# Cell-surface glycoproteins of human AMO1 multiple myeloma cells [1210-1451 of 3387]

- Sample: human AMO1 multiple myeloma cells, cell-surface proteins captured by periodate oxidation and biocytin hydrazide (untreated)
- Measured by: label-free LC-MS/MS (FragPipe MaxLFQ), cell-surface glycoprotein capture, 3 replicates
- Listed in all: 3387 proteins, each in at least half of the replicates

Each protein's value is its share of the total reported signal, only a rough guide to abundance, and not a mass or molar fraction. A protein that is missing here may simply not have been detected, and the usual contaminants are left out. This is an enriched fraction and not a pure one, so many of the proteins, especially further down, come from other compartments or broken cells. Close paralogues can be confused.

rank	gene_name	amount (%)	found_in	usual_location
1210	RAB5A	0.015	3/3	cell membrane and early endosome membrane
1211	CNOT7	0.015	3/3	nucleus and cytoplasm
1212	ABCF1	0.015	3/3	cytoplasm and nucleus
1213	DNAJC3	0.015	3/3	endoplasmic reticulum
1214	TOMM70	0.015	3/3	mitochondrion
1215	ZNF638	0.015	3/3	nucleus
1216	GNB1	0.015	3/3	
1217	MCM3	0.015	3/3	nucleus and chromosome
1218	NUP160	0.015	3/3	nucleus and nuclear pore complex
1219	ZC3H11A	0.015	3/3	nucleus
1220	ATP5ME	0.015	3/3	mitochondrion
1221	CPSF7	0.015	3/3	nucleus and cytoplasm
1222	HBS1L	0.015	3/3	cytoplasm
1223	PSMB1	0.015	3/3	cytoplasm and nucleus
1224	APOOL	0.015	3/3	mitochondrion
1225	RNF40	0.015	3/3	nucleus
1226	LPXN	0.014	3/3	cytoplasm and cell junction
1227	PTPRJ	0.014	3/3	cell membrane and cell projection
1228	RPA1	0.014	3/3	nucleus and pml body
1229	SRRT	0.014	3/3	nucleus and nucleoplasm
1230	MANF	0.014	3/3	secreted and endoplasmic reticulum
1231	PIGT	0.014	3/3	endoplasmic reticulum
1232	LARP7	0.014	3/3	nucleus and nucleoplasm
1233	SDHB	0.014	3/3	mitochondrion
1234	NDUFAB1	0.014	3/3	mitochondrion
1235	POLR2A	0.014	3/3	nucleus and cytoplasm
1236	LAS1L	0.014	3/3	nucleus and nucleolus
1237	STK10	0.014	3/3	cell membrane
1238	CHID1	0.014	3/3	secreted and lysosome
1239	LILRA1	0.014	3/3	membrane
1240	HK1	0.014	3/3	mitochondrion and cytoplasm
1241	TUBGCP3	0.014	3/3	cytoplasm and cytoskeleton
1242	SEC13	0.014	3/3	cytoplasmic vesicle and copii-coated vesicle membrane
1243	SRBD1	0.014	3/3	
1244	HDLBP	0.014	3/3	cytoplasm and nucleus
1245	SLC9A6	0.014	3/3	endosome membrane and recycling endosome membrane
1246	MTHFD1L	0.014	3/3	mitochondrion
1247	EIF4E	0.014	3/3	cytoplasm and p-body
1248	NDUFA2	0.014	3/3	mitochondrion
1249	DDX19B	0.014	3/3	cytoplasm and nucleus
1250	COMTD1	0.014	3/3	membrane
1251	AUP1	0.014	3/3	endoplasmic reticulum and lipid droplet
1252	HAX1	0.014	3/3	mitochondrion and endoplasmic reticulum
1253	CWC22	0.014	3/3	nucleus
1254	TMED5	0.014	3/3	endoplasmic reticulum and Golgi
1255	MGST1	0.014	3/3	endoplasmic reticulum and mitochondrion
1256	VPS4A	0.014	3/3	late endosome membrane and midbody
1257	SEC31A	0.014	3/3	cytoplasm and cytoplasmic vesicle
1258	LRRC8A	0.014	3/3	cell membrane and lysosome
1259	PIGS	0.014	3/3	endoplasmic reticulum
1260	RRP8	0.014	3/3	nucleus and nucleolus
1261	PSMB10	0.014	3/3	cytoplasm and nucleus
1262	COASY	0.014	3/3	cytoplasm and mitochondrion
1263	RNPS1	0.014	3/3	nucleus and cytoplasm
1264	TUBGCP2	0.014	3/3	cytoplasm and cytoskeleton
1265	PGPEP1	0.014	3/3	cytoplasm
1266	CLPTM1	0.014	3/3	membrane
1267	GBE1	0.014	3/3	
1268	GPR15	0.014	3/3	cell membrane
1269	TRIP13	0.014	3/3	
1270	SDCBP	0.014	3/3	cell junction and focal adhesion
1271	CMSS1	0.014	3/3	
1272	ECSIT	0.014	3/3	cytoplasm and nucleus
1273	ARMT1	0.014	3/3	
1274	EIF2B5	0.014	3/3	cytoplasm and cytosol
1275	ARHGAP1	0.014	3/3	cytoplasm
1276	TMEM33	0.014	3/3	endoplasmic reticulum and melanosome
1277	LUC7L2	0.014	3/3	nucleus and nucleoplasm
1278	PRMT1	0.014	3/3	nucleus and nucleoplasm
1279	MYO6	0.014	3/3	Golgi and nucleus
1280	GFM2	0.014	3/3	mitochondrion
1281	MORC2	0.014	3/3	nucleus and cytoplasm
1282	SF3A1	0.014	3/3	nucleus
1283	SCD	0.014	3/3	endoplasmic reticulum
1284	OTUB1	0.014	3/3	cytoplasm
1285	TOP2A	0.014	3/3	cytoplasm and nucleus
1286	PNPT1	0.014	3/3	cytoplasm and mitochondrion
1287	SFXN4	0.014	3/3	mitochondrion
1288	MRPS18B	0.014	3/3	mitochondrion
1289	P4HA1	0.014	3/3	endoplasmic reticulum
1290	PSMA3	0.014	3/3	cytoplasm and nucleus
1291	PAF1	0.014	3/3	nucleus
1292	ICAM3	0.014	3/3	membrane
1293	RB1	0.014	3/3	nucleus and cytoplasm
1294	MRPL3	0.014	3/3	mitochondrion
1295	HDAC1	0.014	3/3	nucleus
1296	TBC1D15	0.014	3/3	cytoplasm
1297	ATP6V0D1	0.014	3/3	membrane and lysosome
1298	MRPS31	0.014	3/3	mitochondrion
1299	ACP2	0.014	3/3	lysosome
1300	CLPP	0.014	3/3	mitochondrion
1301	TBRG4	0.014	3/3	mitochondrion
1302	MTIF2	0.014	3/3	mitochondrion
1303	NUMA1	0.014	3/3	nucleus and nucleoplasm
1304	TRMT2A	0.014	3/3	cytoplasm and cytosol
1305	DDX10	0.014	3/3	cytoplasm and nucleus
1306	EFNB1	0.014	3/3	cell membrane and membrane raft
1307	RRP1B	0.014	3/3	nucleus and nucleolus
1308	RTCA	0.014	3/3	nucleus and nucleoplasm
1309	MRPL45	0.014	3/3	mitochondrion
1310	CDK2	0.014	3/3	cytoplasm and cytoskeleton
1311	EBP	0.014	3/3	endoplasmic reticulum and nucleus
1312	CHD2	0.014	3/3	nucleus
1313	PMPCB	0.014	3/3	mitochondrion
1314	ERN1	0.014	3/3	endoplasmic reticulum
1315	NOP53	0.014	3/3	nucleus and nucleolus
1316	GALNT7	0.014	3/3	Golgi
1317	PRKD2	0.014	3/3	cytoplasm and cell membrane
1318	G3BP2	0.014	3/3	cytoplasm and stress granule
1319	MRPL12	0.014	3/3	mitochondrion
1320	MT-ND5	0.014	3/3	mitochondrion
1321	CNOT10	0.014	3/3	cytoplasm and nucleus
1322	POM121	0.014	3/3	nucleus and nuclear pore complex
1323	PGAM1	0.014	3/3	
1324	NFXL1	0.013	3/3	membrane
1325	ZNF326	0.013	3/3	nucleus
1326	PSMB4	0.013	3/3	cytoplasm and nucleus
1327	PSPC1	0.013	3/3	nucleus and nucleolus
1328	AP2A1	0.013	3/3	cell membrane and membrane
1329	PUF60	0.013	3/3	nucleus
1330	UCHL5	0.013	3/3	cytoplasm and nucleus
1331	NELFCD	0.013	3/3	nucleus
1332	TPM4	0.013	3/3	cytoplasm and cytoskeleton
1333	EML4	0.013	3/3	cytoplasm and cytoskeleton
1334	SERBP1	0.013	3/3	cytoplasm and nucleus
1335	PTRH2	0.013	3/3	mitochondrion
1336	MTFP1	0.013	3/3	mitochondrion
1337	RFC4	0.013	3/3	nucleus
1338	TAMM41	0.013	3/3	mitochondrion
1339	LPCAT3	0.013	3/3	endoplasmic reticulum
1340	MBD1	0.013	3/3	nucleus and chromosome
1341	PPAN	0.013	3/3	nucleus and nucleolus
1342	CUL2	0.013	3/3	nucleus
1343	PRRC1	0.013	3/3	Golgi and cytoplasm
1344	CASP10	0.013	3/3	
1345	UBTF	0.013	3/3	nucleus and nucleolus
1346	PELP1	0.013	3/3	nucleus and nucleolus
1347	USP9X	0.013	3/3	cytoplasm and cytosol
1348	SAE1	0.013	3/3	nucleus
1349	TARS2	0.013	3/3	mitochondrion
1350	SLU7	0.013	3/3	nucleus and cytoplasm
1351	RHBDF2	0.013	3/3	endoplasmic reticulum and cell membrane
1352	MAP1S	0.013	3/3	nucleus and cytoplasm
1353	PRDX5	0.013	3/3	mitochondrion and cytoplasm
1354	MAN2B1	0.013	3/3	lysosome
1355	NUP214	0.013	3/3	nucleus and nuclear pore complex
1356	AP3M1	0.013	3/3	Golgi and cytoplasmic vesicle membrane
1357	FIP1L1	0.013	3/3	nucleus
1358	LARP1	0.013	3/3	cytoplasm and cytoplasmic granule
1359	LRCH3	0.013	2/3	cytoplasm
1360	P2RX1	0.013	3/3	cell membrane
1361	CLASP2	0.013	3/3	cytoplasm and cytoskeleton
1362	UCHL1	0.013	3/3	cytoplasm and endoplasmic reticulum
1363	LMNB2	0.013	3/3	nucleus
1364	DNAJA2	0.013	3/3	membrane
1365	IL27RA	0.013	3/3	membrane
1366	EMC7	0.013	3/3	endoplasmic reticulum
1367	COPS7B	0.013	3/3	cytoplasm and nucleus
1368	TMEM263	0.013	3/3	membrane
1369	RAP2B	0.013	3/3	recycling endosome membrane
1370	NKRF	0.013	3/3	nucleus and nucleolus
1371	RIC8A	0.013	3/3	cytoplasm and cell cortex
1372	ZC3HC1	0.013	3/3	nucleus
1373	COQ5	0.013	3/3	mitochondrion
1374	GORASP2	0.013	3/3	Golgi and endoplasmic reticulum
1375	NIPSNAP1	0.013	3/3	mitochondrion
1376	CSNK2A2	0.013	3/3	nucleus and cytoplasm
1377	EIF3G	0.013	3/3	cytoplasm and nucleus
1378	B4GALT3	0.013	3/3	Golgi
1379	ANKH	0.013	3/3	cell membrane
1380	CHRM3	0.013	3/3	cell membrane and postsynaptic cell membrane
1381	NAP1L4	0.013	3/3	nucleus and cytoplasm
1382	TM7SF3	0.013	3/3	cell membrane
1383	TMEM97	0.013	2/3	rough endoplasmic reticulum membrane and nucleus
1384	MT-CO1	0.013	3/3	mitochondrion
1385	SOD2	0.013	3/3	mitochondrion
1386	EMC4	0.013	3/3	endoplasmic reticulum
1387	SNX18	0.013	3/3	endomembrane system and endosome membrane
1388	TRNT1	0.013	3/3	mitochondrion and cytoplasm
1389	EPB41L2	0.013	3/3	cytoplasm and cytoskeleton
1390	NUP153	0.013	3/3	nucleus and nuclear pore complex
1391	RTN4	0.013	3/3	endoplasmic reticulum and cell membrane
1392	TOR1AIP1	0.013	3/3	nucleus
1393	U2SURP	0.013	3/3	nucleus
1394	CPSF6	0.013	3/3	nucleus and nucleoplasm
1395	SLC35B1	0.013	3/3	endoplasmic reticulum
1396	PANX1	0.013	3/3	cell membrane and endoplasmic reticulum
1397	PTCD3	0.013	3/3	mitochondrion
1398	TBC1D5	0.013	3/3	endosome membrane and cytoplasmic vesicle
1399	STIP1	0.013	3/3	cytoplasm and nucleus
1400	BLTP1	0.013	3/3	cell membrane and endoplasmic reticulum
1401	PBRM1	0.013	3/3	nucleus
1402	SLC12A4	0.013	3/3	cell membrane
1403	UPF1	0.013	3/3	cytoplasm and p-body
1404	GLYR1	0.013	3/3	nucleus and chromosome
1405	SMC4	0.013	3/3	nucleus and cytoplasm
1406	PCNA	0.013	3/3	nucleus
1407	L2HGDH	0.013	3/3	mitochondrion
1408	ATIC	0.013	3/3	cytoplasm and cytosol
1409	NAA15	0.013	3/3	cytoplasm and nucleus
1410	PUS1	0.013	3/3	mitochondrion and nucleus
1411	ARHGEF1	0.013	3/3	cytoplasm and membrane
1412	MESD	0.013	3/3	endoplasmic reticulum
1413	ATP6AP1	0.013	3/3	endoplasmic reticulum and cytoplasmic vesicle
1414	MTA1	0.013	3/3	nucleus and cytoplasm
1415	TXNIP	0.013	3/3	cytoplasm and nucleus
1416	CTR9	0.012	3/3	nucleus
1417	POLR2E	0.012	3/3	nucleus and nucleolus
1418	WASHC5	0.012	3/3	cytoplasm and cytosol
1419	ALG6	0.012	3/3	endoplasmic reticulum
1420	KIF13B	0.012	3/3	cytoplasm and cytoskeleton
1421	SENP3	0.012	3/3	nucleus and nucleolus
1422	TRPM7	0.012	3/3	cell membrane and cytoplasmic vesicle membrane
1423	SQSTM1	0.012	3/3	cytoplasmic vesicle and autophagosome
1424	MRPL22	0.012	3/3	mitochondrion
1425	UBAP2L	0.012	3/3	nucleus and chromosome
1426	RCN1	0.012	3/3	endoplasmic reticulum
1427	DDX27	0.012	3/3	nucleus and nucleolus
1428	SLC11A2	0.012	3/3	early endosome membrane and apical cell membrane
1429	SEPTIN7	0.012	3/3	cytoplasm and chromosome
1430	CRNKL1	0.012	3/3	nucleus
1431	COIL	0.012	3/3	nucleus and cajal body
1432	PDXDC1	0.012	3/3	
1433	DYNC1LI1	0.012	3/3	cytoplasm and chromosome
1434	MRPS15	0.012	3/3	mitochondrion
1435	ALDH1B1	0.012	3/3	mitochondrion
1436	RAB9A	0.012	3/3	cell membrane and endoplasmic reticulum
1437	DDX47	0.012	3/3	nucleus and nucleolus
1438	ATP6V1A	0.012	3/3	cytoplasm and cytosol
1439	AKAP8L	0.012	3/3	nucleus and pml body
1440	SCPEP1	0.012	3/3	secreted
1441	RBM8A	0.012	3/3	nucleus and cytoplasm
1442	SRSF6	0.012	3/3	nucleus
1443	COPZ1	0.012	3/3	cytoplasm and Golgi
1444	DDX50	0.012	3/3	nucleus and nucleolus
1445	ARID1A	0.012	3/3	nucleus
1446	HYCC1	0.012	3/3	cytoplasm and cytosol
1447	KTN1	0.012	3/3	endoplasmic reticulum
1448	PCYOX1	0.012	3/3	lysosome
1449	CUL4B	0.012	3/3	cytoplasm and nucleus
1450	PRPF19	0.012	3/3	nucleus and nucleoplasm
1451	MET	0.012	3/3	membrane and secreted